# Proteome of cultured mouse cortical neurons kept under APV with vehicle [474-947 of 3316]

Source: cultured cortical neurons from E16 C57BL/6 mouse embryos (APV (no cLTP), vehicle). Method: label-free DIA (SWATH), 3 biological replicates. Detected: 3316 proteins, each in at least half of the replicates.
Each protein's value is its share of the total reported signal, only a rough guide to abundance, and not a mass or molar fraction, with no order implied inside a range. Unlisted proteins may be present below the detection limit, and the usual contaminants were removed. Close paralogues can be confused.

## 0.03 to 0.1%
gene	accession	name
Actn4	P57780	Alpha-actinin-4
Actr10	Q9QZB7	Actin-related protein 10
Actr1a	P61164	Alpha-centractin
Add1	Q9QYC0	Alpha-adducin
Add2	Q9QYB8	Beta-adducin
Agk	Q9ESW4	Acylglycerol kinase, mitochondrial
Akr1b1	P45376	Aldo-keto reductase family 1 member B1
Ank3/Ank2	G5E8K5	Ankyrin-3
Anp32a	O35381	Acidic leucine-rich nuclear phosphoprotein 32 family member A
Ap1b1	O35643	AP-1 complex subunit beta-1
Ap2s1	P62743	AP-2 complex subunit sigma
Aprt	P08030	Adenine phosphoribosyltransferase
Arpc2	Q9CVB6	Actin-related protein 2/3 complex subunit 2
Arpc5	Q9CPW4	Actin-related protein 2/3 complex subunit 5
Atp1a2	Q6PIE5	Sodium/potassium-transporting ATPase subunit alpha-2
Atp2a2	O55143	Sarcoplasmic/endoplasmic reticulum calcium ATPase 2
Atp2b4	Q6Q477	Plasma membrane calcium-transporting ATPase 4
Atp6v0c	P63082	V-type proton ATPase 16 kDa proteolipid subunit c
Atxn10	P28658	Ataxin-10
Bcat1	P24288	Branched-chain-amino-acid aminotransferase, cytosolic
Bsn	O88737	Protein bassoon
Cacna2d1	O08532	Voltage-dependent calcium channel subunit alpha-2/delta-1
Camk2g	Q923T9	Calcium/calmodulin-dependent protein kinase type II subunit gamma
Camkv	Q3UHL1	CaM kinase-like vesicle-associated protein
Cap2	Q9CYT6	Adenylyl cyclase-associated protein 2
Cask	O70589	Peripheral plasma membrane protein CASK
Cbr1	P48758	Carbonyl reductase [NADPH] 1
Cct7	P80313	T-complex protein 1 subunit eta
Cd200	O54901	OX-2 membrane glycoprotein
Cdv3	Q4VAA2	Protein CDV3
Celf2	Q9Z0H4	CUGBP Elav-like family member 2
Clasp1/Clasp2	Q80TV8	CLIP-associating protein 1
Copa	Q8CIE6	Coatomer subunit alpha
Coro1c	Q9WUM4	Coronin-1C
Cox5b	P19536	Cytochrome c oxidase subunit 5B, mitochondrial
Ctbp1/Ctbp2	O88712	C-terminal-binding protein 1
Cyrib	Q921M7	CYFIP-related Rac1 interactor B
Cyth2	P63034	Cytohesin-2
Dbt	P53395	Lipoamide acyltransferase component of branched-chain alpha-keto acid dehydrogenase complex, mitochondrial
Dctn1	O08788	Dynactin subunit 1
Ddost	O54734	Dolichyl-diphosphooligosaccharide--protein glycosyltransferase 48 kDa subunit
Ddt	O35215	D-dopachrome decarboxylase
Decr1	Q9CQ62	2,4-dienoyl-CoA reductase [(3E)-enoyl-CoA-producing], mitochondrial
Dnajc6	Q80TZ3	Auxilin
Eef1d	P57776	Elongation factor 1-delta
Eef1g	Q9D8N0	Elongation factor 1-gamma
Eif3a	P23116	Eukaryotic translation initiation factor 3 subunit A
Eif3c	Q8R1B4	Eukaryotic translation initiation factor 3 subunit C
Eif4a1	P60843	Eukaryotic initiation factor 4A-I
Eif4h	Q9WUK2	Eukaryotic translation initiation factor 4H
Eif5a	P63242	Eukaryotic translation initiation factor 5A-1
Elavl1	P70372	ELAV-like protein 1
Epb41l1	Q9Z2H5	Band 4.1-like protein 1
Esd	Q9R0P3	S-formylglutathione hydrolase
Fam162a	Q9D6U8	Protein FAM162A
Fam98a	Q3TJZ6	Protein FAM98A
Fkbp1a	P26883	Peptidyl-prolyl cis-trans isomerase FKBP1A
Fkbp2	P45878	Peptidyl-prolyl cis-trans isomerase FKBP2
Fscn1	Q61553	Fascin
Fth1	P09528	Ferritin heavy chain
Ganab	Q8BHN3	Neutral alpha-glucosidase AB
Glod4	Q9CPV4	Glyoxalase domain-containing protein 4
Glrx3	Q9CQM9	Glutaredoxin-3
Gna11	P21278	Guanine nucleotide-binding protein subunit alpha-11
Gpd2	Q64521	Glycerol-3-phosphate dehydrogenase, mitochondrial
Gsk3b	Q9WV60	Glycogen synthase kinase-3 beta
Gsto1	O09131	Glutathione S-transferase omega-1
H1-4	P43274	Histone H1.4
H2bc21/H2bc26/H2bu2	Q64524	Histone H2B type 2-E
Hacd3	Q8K2C9	Very-long-chain (3R)-3-hydroxyacyl-CoA dehydratase 3
Hadh	Q61425	Hydroxyacyl-coenzyme A dehydrogenase, mitochondrial
Hnrnpa3	Q8BG05	Heterogeneous nuclear ribonucleoprotein A3
Hnrnph1	O35737	Heterogeneous nuclear ribonucleoprotein H
Hnrnpr	Q8VHM5	Heterogeneous nuclear ribonucleoprotein Q
Homer1	Q9Z2Y3	Homer protein homolog 1
Hsd17b12	O70503	Very-long-chain 3-oxoacyl-CoA reductase
Idh2	P54071	Isocitrate dehydrogenase [NADP], mitochondrial
Immt	Q8CAQ8	MICOS complex subunit Mic60
Khdrbs3	Q9R226	KH domain-containing, RNA-binding, signal transduction-associated protein 3
Kif2a	P28740	Kinesin-like protein KIF2A
Kif5c	P28738	Kinesin heavy chain isoform 5C
Klc1	O88447	Kinesin light chain 1
Lzic	Q8K3C3	Protein LZIC
Macroh2a2	Q8CCK0	Core histone macro-H2A.2
Map1a	Q9QYR6	Microtubule-associated protein 1A
Mapre1	Q61166	Microtubule-associated protein RP/EB family member 1
Me1	P06801	NADP-dependent malic enzyme
Mtch2	Q791V5	Mitochondrial carrier homolog 2
Mtpn	P62774	Myotrophin
Myef2	Q8C854	Myelin expression factor 2
Myh9	Q8VDD5	Myosin-9
Myo18a	Q9JMH9	Unconventional myosin-XVIIIa
Ndrg3	Q9QYF9	Protein NDRG3
Ndufa4	Q62425	Cytochrome c oxidase subunit NDUFA4
Ndufab1	Q9CR21	Acyl carrier protein, mitochondrial
Ndufs3	Q9DCT2	NADH dehydrogenase [ubiquinone] iron-sulfur protein 3, mitochondrial
Ndufs7	Q9DC70	NADH dehydrogenase [ubiquinone] iron-sulfur protein 7, mitochondrial
Ndufv1	Q91YT0	NADH dehydrogenase [ubiquinone] flavoprotein 1, mitochondrial
Nsdhl	Q9R1J0	Sterol-4-alpha-carboxylate 3-dehydrogenase, decarboxylating
Ogdh	Q60597	2-oxoglutarate dehydrogenase complex component E1
Ola1	Q9CZ30	Obg-like ATPase 1
Pafah1b3	Q61205	Platelet-activating factor acetylhydrolase IB subunit alpha1
Pcbp2	Q61990	Poly(rC)-binding protein 2
Pcbp3/Pcbp2	P57722	Poly(rC)-binding protein 3
Pdcd5	P56812	Programmed cell death protein 5
Pdxk	Q8K183	Pyridoxal kinase
Pdxp	P60487	Chronophin
Pgls	Q9CQ60	6-phosphogluconolactonase
Pitpna	P53810	Phosphatidylinositol transfer protein alpha isoform
Pklr	P53657	Pyruvate kinase PKLR
Por	P37040	NADPH--cytochrome P450 reductase
Ppid	Q9CR16	Peptidyl-prolyl cis-trans isomerase D
Ppm1e	Q80TL0	Protein phosphatase 1E
Ppp1ca	P62137	Serine/threonine-protein phosphatase PP1-alpha catalytic subunit
Prkaca/Prkacb	P05132	cAMP-dependent protein kinase catalytic subunit alpha
Psat1	Q99K85	Phosphoserine aminotransferase
Psma2	P49722	Proteasome subunit alpha type-2
Psma3	O70435	Proteasome subunit alpha type-3
Psma4	Q9R1P0	Proteasome subunit alpha type-4
Psma6	Q9QUM9	Proteasome subunit alpha type-6
Psmb2	Q9R1P3	Proteasome subunit beta type-2
Psmd11	Q8BG32	26S proteasome non-ATPase regulatory subunit 11
Psmd12	Q9D8W5	26S proteasome non-ATPase regulatory subunit 12
Psmd13	Q9WVJ2	26S proteasome non-ATPase regulatory subunit 13
Psmd2	Q8VDM4	26S proteasome non-ATPase regulatory subunit 2
Psmd7	P26516	26S proteasome non-ATPase regulatory subunit 7
Purb	O35295	Transcriptional regulator protein Pur-beta
Rab1b	Q9D1G1	Ras-related protein Rab-1B
Rack1	P68040	Small ribosomal subunit protein RACK1
Rad23b	P54728	UV excision repair protein RAD23 homolog B
Ranbp1	P34022	Ran-specific GTPase-activating protein
Rap1gds1	E9Q912	Rap1 GTPase-GDP dissociation stimulator 1
Rars1	Q9D0I9	Arginine--tRNA ligase, cytoplasmic
Rhob	P62746	Rho-related GTP-binding protein RhoB
Rpl11	Q9CXW4	Large ribosomal subunit protein uL5
Rpl15	Q9CZM2	Large ribosomal subunit protein eL15
Rpl17	Q9CPR4	Large ribosomal subunit protein uL22
Rpl19	P84099	Large ribosomal subunit protein eL19
Rpl27	P61358	Large ribosomal subunit protein eL27
Rpl32	P62911	Large ribosomal subunit protein eL32
Rpl7a	P12970	Large ribosomal subunit protein eL8
Rpl9	P51410	Large ribosomal subunit protein uL6
Rps21	Q9CQR2	Small ribosomal subunit protein eS21
Scamp5	Q9JKD3	Secretory carrier-associated membrane protein 5
Scarb2	O35114	Lysosome membrane protein 2
Sec23a	Q01405	Protein transport protein Sec23A
Septin6	Q9R1T4	Septin-6
Sfpq	Q8VIJ6	Splicing factor, proline- and glutamine-rich
Sfxn3/Sfxn1	Q91V61	Sideroflexin-3
Slc25a1	Q8JZU2	Tricarboxylate transport protein, mitochondrial
Snrnp70	Q62376	U1 small nuclear ribonucleoprotein 70 kDa
Sorbs2	Q3UTJ2	Sorbin and SH3 domain-containing protein 2
Spock1	Q62288	Testican-1
Sptb	P15508	Spectrin beta chain, erythrocytic
Srsf1	Q6PDM2	Serine/arginine-rich splicing factor 1
Srsf7	Q8BL97	Serine/arginine-rich splicing factor 7
Surf4	Q64310	Surfeit locus protein 4
Tardbp	Q921F2	TAR DNA-binding protein 43
Tars1	Q9D0R2	Threonine--tRNA ligase 1, cytoplasmic
Thop1	Q8C1A5	Thimet oligopeptidase
Tmod2	Q9JKK7	Tropomodulin-2
Tollip	Q9QZ06	Toll-interacting protein
Ube2m	P61082	NEDD8-conjugating enzyme Ubc12
Uqcrb	Q9D855	Cytochrome b-c1 complex subunit 7
Uqcrh	P99028	Cytochrome b-c1 complex subunit 6, mitochondrial
Uqcrq	Q9CQ69	Cytochrome b-c1 complex subunit 8
Vamp3/Vamp2/Vamp1	P63024	Vesicle-associated membrane protein 3
Vps35	Q9EQH3	Vacuolar protein sorting-associated protein 35
Xpnpep1	Q6P1B1	Xaa-Pro aminopeptidase 1
Zc2hc1a	Q8BJH1	Zinc finger C2HC domain-containing protein 1A

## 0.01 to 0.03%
symbol	accession	name
Aacs	Q9D2R0	Acetoacetyl-CoA synthetase
Aak1	Q3UHJ0	AP2-associated protein kinase 1
Abcd3	P55096	ATP-binding cassette sub-family D member 3
Acadl	P51174	Long-chain specific acyl-CoA dehydrogenase, mitochondrial
Acsl6	Q91WC3	Long-chain-fatty-acid--CoA ligase 6
Actr3b	Q641P0	Actin-related protein 3B
Acyp1	P56376	Acylphosphatase-1
Adap1	E9PY16	ArfGAP with dual PH domains 1
Agpat1	O35083	1-acyl-sn-glycerol-3-phosphate acyltransferase alpha
Ahcy	P50247	Adenosylhomocysteinase
Ahnak	E9Q616	AHNAK nucleoprotein
Aimp1	P31230	Aminoacyl tRNA synthase complex-interacting multifunctional protein 1
Ak5	Q920P5	Adenylate kinase isoenzyme 5
Alcam	Q61490	CD166 antigen
Aldh5a1	Q8BWF0	Succinate-semialdehyde dehydrogenase, mitochondrial
Aldh6a1	Q9EQ20	Methylmalonate-semialdehyde/malonate-semialdehyde dehydrogenase [acylating], mitochondrial
Aldh7a1	Q9DBF1	Alpha-aminoadipic semialdehyde dehydrogenase
Alg2	Q9DBE8	Alpha-1,3/1,6-mannosyltransferase ALG2
Alyref	O08583	THO complex subunit 4
Anp32e	P97822	Acidic leucine-rich nuclear phosphoprotein 32 family member E
Ap3d1	O54774	AP-3 complex subunit delta-1
Arf6	P62331	ADP-ribosylation factor 6
Arhgap35	Q91YM2	Rho GTPase-activating protein 35
Arhgef6/Arhgef7	Q8K4I3	Rho guanine nucleotide exchange factor 6
Arl3	Q9WUL7	ADP-ribosylation factor-like protein 3
Asns	Q61024	Asparagine synthetase [glutamine-hydrolyzing]
Asrgl1	Q8C0M9	Isoaspartyl peptidase/L-asparaginase
Astn1	Q61137	Astrotactin-1
Atic	Q9CWJ9	Bifunctional purine biosynthesis protein ATIC
Atl1	Q8BH66	Atlastin-1
Atp1b2	P14231	Sodium/potassium-transporting ATPase subunit beta-2
Atp2b2	Q9R0K7	Plasma membrane calcium-transporting ATPase 2
Atp5f1d	Q9D3D9	ATP synthase F(1) complex subunit delta, mitochondrial
Atp5if1	O35143	ATPase inhibitor, mitochondrial
Atp5pb	Q9CQQ7	ATP synthase peripheral stalk subunit b, mitochondrial
Baiap2	Q8BKX1	BAR/IMD domain-containing adapter protein 2
Bpnt1	Q9Z0S1	3'(2'),5'-bisphosphate nucleotidase 1
C2cd2l	Q80X80	Phospholipid transfer protein C2CD2L
Cab39l	Q9DB16	Calcium-binding protein 39-like
Cacybp	Q9CXW3	Calcyclin-binding protein
Cadm1	Q8R5M8	Cell adhesion molecule 1
Cadm3	Q99N28	Cell adhesion molecule 3
Cadps	Q80TJ1	Calcium-dependent secretion activator 1
Calb1	P12658	Calbindin
Calb2	Q08331	Calretinin
Calu	O35887	Calumenin
Capza1	P47753	F-actin-capping protein subunit alpha-1
Casp3	P70677	Caspase-3
Cat	P24270	Catalase
Cdh2	P15116	Cadherin-2
Cdipt	Q8VDP6	CDP-diacylglycerol--inositol 3-phosphatidyltransferase
Cdk5	P49615	Cyclin-dependent kinase 5
Celf1/Celf2	P28659	CUGBP Elav-like family member 1
Ckap5	A2AGT5	Cytoskeleton-associated protein 5
Ckm	P07310	Creatine kinase M-type
Clic1	Q9Z1Q5	Chloride intracellular channel protein 1
Clptm1	Q8VBZ3	Putative lipid scramblase CLPTM1
Cltb	Q6IRU5	Clathrin light chain B
Clu	Q06890	Clusterin
Clybl	Q8R4N0	Citramalyl-CoA lyase, mitochondrial
Cndp2	Q9D1A2	Cytosolic non-specific dipeptidase
Copg1	Q9QZE5	Coatomer subunit gamma-1
Cops8	Q8VBV7	COP9 signalosome complex subunit 8
Cotl1	Q9CQI6	Coactosin-like protein
Cox7a2	P48771	Cytochrome c oxidase subunit 7A2, mitochondrial
Cpe	Q00493	Carboxypeptidase E
Cplx2	P84086	Complexin-2
Crkl	P47941	Crk-like protein
Crym	O54983	Ketimine reductase mu-crystallin
Csnk2a2	O54833	Casein kinase II subunit alpha'
Ctnnb1	Q02248	Catenin beta-1
Ctsb	P10605	Cathepsin B
Cuta	Q9CQ89	Protein CutA
Dars1	Q922B2	Aspartate--tRNA ligase, cytoplasmic
Dcx	O88809	Neuronal migration protein doublecortin
Ddx1	Q91VR5	ATP-dependent RNA helicase DDX1
Ddx3y/Ddx3x	Q62095	ATP-dependent RNA helicase DDX3Y
Ddx6	P54823	Probable ATP-dependent RNA helicase DDX6
Dhx9	O70133	ATP-dependent RNA helicase A
Diras2	Q5PR73	GTP-binding protein Di-Ras2
Dlg2	Q91XM9	Disks large homolog 2
Dmxl2	Q8BPN8	DmX-like protein 2
Dnajb4	Q9D832	DnaJ homolog subfamily B member 4
Dync1li1	Q8R1Q8	Cytoplasmic dynein 1 light intermediate chain 1
Dynll1	P63168	Dynein light chain 1, cytoplasmic
Eef1a2	P62631	Elongation factor 1-alpha 2
Efhd2	Q9D8Y0	EF-hand domain-containing protein D2
Eif2s1	Q6ZWX6	Eukaryotic translation initiation factor 2 subunit 1
Eif2s2	Q99L45	Eukaryotic translation initiation factor 2 subunit 2
Eif3l	Q8QZY1	Eukaryotic translation initiation factor 3 subunit L
Eif4a3	Q91VC3	Eukaryotic initiation factor 4A-III
Elob	P62869	Elongin-B
Epb41l3	Q9WV92	Band 4.1-like protein 3
Eprs1	Q8CGC7	Bifunctional glutamate/proline--tRNA ligase
Ergic1	Q9DC16	Endoplasmic reticulum-Golgi intermediate compartment protein 1
Farsb	Q9WUA2	Phenylalanine--tRNA ligase beta subunit
Fbxo2	Q80UW2	F-box only protein 2
Fech	P22315	Ferrochelatase, mitochondrial
Fkbp3	Q62446	Peptidyl-prolyl cis-trans isomerase FKBP3
Flot1	O08917	Flotillin-1
Flot2	Q60634	Flotillin-2
G3bp1	P97855	Ras GTPase-activating protein-binding protein 1
Gapvd1	Q6PAR5	GTPase-activating protein and VPS9 domain-containing protein 1
Gatd3	Q9D172	Glutamine amidotransferase-like class 1 domain-containing protein 3, mitochondrial
Gdap1l1	Q8VE33	Ganglioside-induced differentiation-associated protein 1-like 1
Git1	Q68FF6	ARF GTPase-activating protein GIT1
Gls	D3Z7P3	Glutaminase kidney isoform, mitochondrial
Gm2a	Q60648	Ganglioside GM2 activator
Gmfb	Q9CQI3	Glia maturation factor beta
Gmps	Q3THK7	GMP synthase [glutamine-hydrolyzing]
Gnai1	B2RSH2	Guanine nucleotide-binding protein G(i) subunit alpha-1
Gnai2	P08752	Guanine nucleotide-binding protein G(i) subunit alpha-2
Gnas	Q6R0H7	Guanine nucleotide-binding protein G(s) subunit alpha isoforms XLas
Gng3	P63216	Guanine nucleotide-binding protein G(I)/G(S)/G(O) subunit gamma-3
Gphn	Q8BUV3	Gephyrin
Gprin1	Q3UNH4	G protein-regulated inducer of neurite outgrowth 1
Grpel1	Q99LP6	GrpE protein homolog 1, mitochondrial
Gsta4	P24472	Glutathione S-transferase A4
Hadhb	Q99JY0	Trifunctional enzyme subunit beta, mitochondrial
Hars1	Q61035	Histidine--tRNA ligase, cytoplasmic
Hibadh	Q99L13	3-hydroxyisobutyrate dehydrogenase, mitochondrial
Hmgcs1	Q8JZK9	Hydroxymethylglutaryl-CoA synthase, cytoplasmic
Hnrnpa1	P49312	Heterogeneous nuclear ribonucleoprotein A1
Hnrnpab	Q99020	Heterogeneous nuclear ribonucleoprotein A/B
Hnrnpc	Q9Z204	Heterogeneous nuclear ribonucleoproteins C1/C2
Hnrnpdl	Q9Z130	Heterogeneous nuclear ribonucleoprotein D-like
Hnrnph2	P70333	Heterogeneous nuclear ribonucleoprotein H2
Hnrnpul2	Q00PI9	Heterogeneous nuclear ribonucleoprotein U-like protein 2
Hspa2	P17156	Heat shock-related 70 kDa protein 2
Hyou1	Q9JKR6	Hypoxia up-regulated protein 1
Iars1	Q8BU30	Isoleucine--tRNA ligase, cytoplasmic
Icam5	Q60625	Intercellular adhesion molecule 5
Idh3g	P70404	Isocitrate dehydrogenase [NAD] subunit gamma 1, mitochondrial
Ilf2	Q9CXY6	Interleukin enhancer-binding factor 2
Impa1	O55023	Inositol monophosphatase 1
Ipo5	Q8BKC5	Importin-5
Irgq	Q8VIM9	Immunity-related GTPase family Q protein
Isoc1	Q91V64	Isochorismatase domain-containing protein 1
Khdrbs1	Q60749	KH domain-containing, RNA-binding, signal transduction-associated protein 1
Khsrp	Q3U0V1	Far upstream element-binding protein 2
Kif21b	Q9QXL1	Kinesin-like protein KIF21B
Lamp2	P17047	Lysosome-associated membrane glycoprotein 2
Lancl2	Q9JJK2	LanC-like protein 2
Lars1	Q8BMJ2	Leucine--tRNA ligase, cytoplasmic
Lasp1	Q61792	LIM and SH3 domain protein 1
Letm1	Q9Z2I0	Mitochondrial proton/calcium exchanger protein
Lingo1	Q9D1T0	Leucine-rich repeat and immunoglobulin-like domain-containing nogo receptor-interacting protein 1
Lman2	Q9DBH5	Vesicular integral-membrane protein VIP36
Lmnb1	P14733	Lamin-B1
Lonp1	Q8CGK3	Lon protease homolog, mitochondrial
Lrp1	Q91ZX7	Prolow-density lipoprotein receptor-related protein 1
Lrpprc	Q6PB66	Leucine-rich PPR motif-containing protein, mitochondrial
Lsamp	Q8BLK3	Limbic system-associated membrane protein
Mapk10/Mapk8/Mapk9	Q61831	Mitogen-activated protein kinase 10
Mff	Q6PCP5	Mitochondrial fission factor
Mgst3	Q9CPU4	Glutathione S-transferase 3, mitochondrial
Mogs	Q80UM7	Mannosyl-oligosaccharide glucosidase
Mpdu1	Q9R0Q9	Mannose-P-dolichol utilization defect 1 protein
Mpst	Q99J99	3-mercaptopyruvate sulfurtransferase
Mthfd1	Q922D8	C-1-tetrahydrofolate synthase, cytoplasmic
Mthfd1l	Q3V3R1	Monofunctional C1-tetrahydrofolate synthase, mitochondrial
Mvd	Q99JF5	Diphosphomevalonate decarboxylase
Nap1l4	Q78ZA7	Nucleosome assembly protein 1-like 4
Nbea	Q9EPN1	Neurobeachin
Ndufa5	Q9CPP6	NADH dehydrogenase [ubiquinone] 1 alpha subcomplex subunit 5
Ndufa9	Q9DC69	NADH dehydrogenase [ubiquinone] 1 alpha subcomplex subunit 9, mitochondrial
Ndufb10	Q9DCS9	NADH dehydrogenase [ubiquinone] 1 beta subcomplex subunit 10
Ndufc2	Q9CQ54	NADH dehydrogenase [ubiquinone] 1 subunit C2
Nectin1	Q9JKF6	Nectin-1
Neo1	P97798	Neogenin
Nipsnap1	O55125	Protein NipSnap homolog 1
Nln	Q91YP2	Neurolysin, mitochondrial
Nme2	Q01768	Nucleoside diphosphate kinase B
Nono	Q99K48	Non-POU domain-containing octamer-binding protein
Nutf2	P61971	Nuclear transport factor 2
Oat	P29758	Ornithine aminotransferase, mitochondrial
Oga	Q9EQQ9	Protein O-GlcNAcase
Ogdhl	B2RXT3	2-oxoglutarate dehydrogenase-like, mitochondrial
Opa1	P58281	Dynamin-like GTPase OPA1, mitochondrial
Pa2g4	P50580	Proliferation-associated protein 2G4
Pacsin1	Q61644	Protein kinase C and casein kinase substrate in neurons protein 1
Pc	Q05920	Pyruvate carboxylase, mitochondrial
Pcbp1	P60335	Poly(rC)-binding protein 1
Pdcd6	P12815	Programmed cell death protein 6
Pde2a	Q922S4	cGMP-dependent 3',5'-cyclic phosphodiesterase
Pfkl	P12382	ATP-dependent 6-phosphofructokinase, liver type
Pgm1	Q9D0F9	Phosphoglucomutase-1
Pgrmc2	Q80UU9	Membrane-associated progesterone receptor component 2
Pin1	Q9QUR7	Peptidyl-prolyl cis-trans isomerase NIMA-interacting 1
Pip4k2a/Pip4k2b	O70172	Phosphatidylinositol 5-phosphate 4-kinase type-2 alpha
Pip4k2c	Q91XU3	Phosphatidylinositol 5-phosphate 4-kinase type-2 gamma
Plcb1	Q9Z1B3	1-phosphatidylinositol 4,5-bisphosphate phosphodiesterase beta-1
Pld3	O35405	5'-3' exonuclease PLD3
Plxna4	Q80UG2	Plexin-A4
Ppfia3	P60469	Liprin-alpha-3
Ppp1r1a	Q9ERT9	Protein phosphatase 1 regulatory subunit 1A
Ppp1r9b	Q6R891	Neurabin-2
Ppp2r5d	Q7TNL5	Serine/threonine-protein phosphatase 2A 56 kDa regulatory subunit
Praf2	Q9JIG8	PRA1 family protein 2
Prkacb	P68181	cAMP-dependent protein kinase catalytic subunit beta
Prkar1a	Q9DBC7	cAMP-dependent protein kinase type I-alpha regulatory subunit
Prkca/Prkcg	P20444	Protein kinase C alpha type
Prkcb	P68404	Protein kinase C beta type
Prmt5	Q8CIG8	Protein arginine N-methyltransferase 5
Psma5	Q9Z2U1	Proteasome subunit alpha type-5
Psma8/Psma7	Q9CWH6	Proteasome subunit alpha type-8
Psmb3	Q9R1P1	Proteasome subunit beta type-3
Psmb4	P99026	Proteasome subunit beta type-4
Psmc1	P62192	26S proteasome regulatory subunit 4
Psmc4	P54775	26S proteasome regulatory subunit 6B
Psmd1	Q3TXS7	26S proteasome non-ATPase regulatory subunit 1
Psmd14	O35593	26S proteasome non-ATPase regulatory subunit 14
Psmd3	P14685	26S proteasome non-ATPase regulatory subunit 3
Psme1	P97371	Proteasome activator complex subunit 1
Ptms	Q9D0J8	Parathymosin
Ptpa	P58389	Serine/threonine-protein phosphatase 2A activator
Qdpr	Q8BVI4	Dihydropteridine reductase
Rab18	P35293	Ras-related protein Rab-18
Rab22a/Rab31	P35285	Ras-related protein Rab-22A
Rab2a	P53994	Ras-related protein Rab-2A
Rab3c	P62823	Ras-related protein Rab-3C
Rab6b	P61294	Ras-related protein Rab-6B
Rap1b	Q99JI6	Ras-related protein Rap-1b
Rasal1	Q9Z268	RasGAP-activating-like protein 1
Rnps1	Q99M28	RNA-binding protein with serine-rich domain 1
Rogdi	Q3TDK6	Protein rogdi homolog
Rpl14	Q9CR57	Large ribosomal subunit protein eL14
Rpl22	P67984	Large ribosomal subunit protein eL22
Rpl23	P62830	Large ribosomal subunit protein uL14
Rpl23a	P62751	Large ribosomal subunit protein uL23
Rpl34	Q9D1R9	Large ribosomal subunit protein eL34
Rpl5	P47962	Large ribosomal subunit protein uL18
Rpn1	Q91YQ5	Dolichyl-diphosphooligosaccharide--protein glycosyltransferase subunit 1
Rps11	P62281	Small ribosomal subunit protein uS17
Rps14	P62264	Small ribosomal subunit protein uS11
Rps15	P62843	Small ribosomal subunit protein uS19
Rps20	P60867	Small ribosomal subunit protein uS10
Rps26	P62855	Small ribosomal subunit protein eS26
Rps27/Rps27l	Q6ZWU9	Small ribosomal subunit protein eS27
Rps5	P97461	Small ribosomal subunit protein uS7
Rtcb	Q99LF4	RNA-splicing ligase RtcB homolog
Scamp1	Q8K021	Secretory carrier-associated membrane protein 1
Scp2	P32020	Sterol carrier protein 2
Sdc4	O35988	Syndecan-4
Sdcbp	O08992	Syntenin-1
Sec22b	O08547	Vesicle-trafficking protein SEC22b
Septin4	P28661	Septin-4
Septin8	Q8CHH9	Septin-8
Septin9	Q80UG5	Septin-9
Serbp1	Q9CY58	SERPINE1 mRNA-binding protein 1
Sh3bgrl	Q9JJU8	Adapter Sh3bgrl
Sh3glb2	Q8R3V5	Endophilin-B2
Shmt2	Q9CZN7	Serine hydroxymethyltransferase, mitochondrial
Slc12a5	Q91V14	Solute carrier family 12 member 5
Slc1a4	O35874	Neutral amino acid transporter A
Slc2a3	P32037	Solute carrier family 2, facilitated glucose transporter member 3
Slc4a4	O88343	Electrogenic sodium bicarbonate cotransporter 1
Slc6a11	P31650	Sodium- and chloride-dependent GABA transporter 3
Smap1	Q91VZ6	Stromal membrane-associated protein 1
Snap47	Q8R570	Synaptosomal-associated protein 47
Snd1	Q78PY7	Staphylococcal nuclease domain-containing protein 1
Snrnp200	Q6P4T2	U5 small nuclear ribonucleoprotein 200 kDa helicase
Snrpd3	P62320	Small nuclear ribonucleoprotein Sm D3
Snx3	O70492	Sorting nexin-3
Sod2	P09671	Superoxide dismutase [Mn], mitochondrial
Srr	Q9QZX7	Serine racemase
Ssb	P32067	Lupus La protein homolog
Ssr1	Q9CY50	Translocon-associated protein subunit alpha
Strip1	Q8C079	Striatin-interacting protein 1
Stx12	Q9ER00	Syntaxin-12
Sucla2	Q9Z2I9	Succinate--CoA ligase [ADP-forming] subunit beta, mitochondrial
Sv2a	Q9JIS5	Synaptic vesicle glycoprotein 2A
Syngap1	F6SEU4	Ras/Rap GTPase-activating protein SynGAP
Synj1	Q8CHC4	Synaptojanin-1
Tagln3	Q9R1Q8	Transgelin-3
Tiprl	Q8BH58	TIP41-like protein
Tmed10	Q9D1D4	Transmembrane emp24 domain-containing protein 10
Tmem30a	Q8VEK0	Cell cycle control protein 50A
Tmem35a	Q9D328	Novel acetylcholine receptor chaperone
Tomm70	Q9CZW5	Mitochondrial import receptor subunit TOM70
Top2b	Q64511	DNA topoisomerase 2-beta
Tpm1	P58771	Tropomyosin alpha-1 chain
Tpp2	Q64514	Tripeptidyl-peptidase 2
Tppp	Q7TQD2	Tubulin polymerization-promoting protein
Trappc3	O55013	Trafficking protein particle complex subunit 3
Twf2	Q9Z0P5	Twinfilin-2
Txndc12	Q9CQU0	Thioredoxin domain-containing protein 12
Txndc17	Q9CQM5	Thioredoxin domain-containing protein 17
Txnl1	Q8CDN6	Thioredoxin-like protein 1
Ube2i	P63280	SUMO-conjugating enzyme UBC9
Ubqln1	Q8R317	Ubiquilin-1
Uchl3	Q9JKB1	Ubiquitin carboxyl-terminal hydrolase isozyme L3
Ufd1	P70362	Ubiquitin recognition factor in ER-associated degradation protein 1
Ufm1	P61961	Ubiquitin-fold modifier 1
Uqcr10	Q8R1I1	Cytochrome b-c1 complex subunit 9
Usp14	Q9JMA1	Ubiquitin carboxyl-terminal hydrolase 14
Usp9x	P70398	Ubiquitin carboxyl-terminal hydrolase 9X
Vars1	Q9Z1Q9	Valine--tRNA ligase
Vat1	Q62465	Synaptic vesicle membrane protein VAT-1 homolog
Vbp1	P61759	Prefoldin subunit 3
Vps4b/Vps4a	P46467	Vacuolar protein sorting-associated protein 4B
Wasf1	Q8R5H6	Actin-binding protein WASF1
Wdr47	Q8CGF6	WD repeat-containing protein 47
Wdr7	Q920I9	WD repeat-containing protein 7